## At1g68220 Aerobic coproporphyrinogen-III oxidase (DUF1218), Arabidopsis thaliana

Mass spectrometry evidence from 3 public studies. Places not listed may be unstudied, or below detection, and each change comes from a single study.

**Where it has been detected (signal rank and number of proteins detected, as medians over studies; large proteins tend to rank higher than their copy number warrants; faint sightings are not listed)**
* seed	rank 1900 of 7800 (1 study)

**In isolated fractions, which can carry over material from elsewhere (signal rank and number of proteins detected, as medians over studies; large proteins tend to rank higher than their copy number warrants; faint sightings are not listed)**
* seed, polysomes	rank 1200 of 5300 (1 study)
* seed, monosomes	rank 1500 of 6300 (1 study)

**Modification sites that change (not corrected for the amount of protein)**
* K200 ubiquitination (K-ε-GG) (AT1G68220): dexamethasone (10 µM, 6 h, VND7 induction) vs mock, in VND7-VP16-GR line [10-day-old Arabidopsis thaliana seedlings]: 1.6-fold lower (n=4)